# Toxoplasma gondii TGGT1_251630 (Vacuolar zinc transporter TgZnT) [S7V0D3]

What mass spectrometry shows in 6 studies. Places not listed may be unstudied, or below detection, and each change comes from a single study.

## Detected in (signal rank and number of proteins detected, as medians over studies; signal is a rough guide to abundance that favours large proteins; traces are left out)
- tachyzoites | rank 1100 of 4400 (3 studies, 1000 to 1100)
- cultured cells | rank 1200 of 2600 (1 study)

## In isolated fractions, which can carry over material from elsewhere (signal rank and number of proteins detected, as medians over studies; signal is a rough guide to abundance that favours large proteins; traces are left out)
- tachyzoites, cytoskeleton | rank 290 of 980 (1 study)

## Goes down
- Toxoplasma gondii tachyzoites (RH dKU80 background) complemented with TgPRO, grown in human fibroblasts and isolated | 1% oxygen vs 21% oxygen, in parasites with wild-type TgPRO | 1.6× (n=3)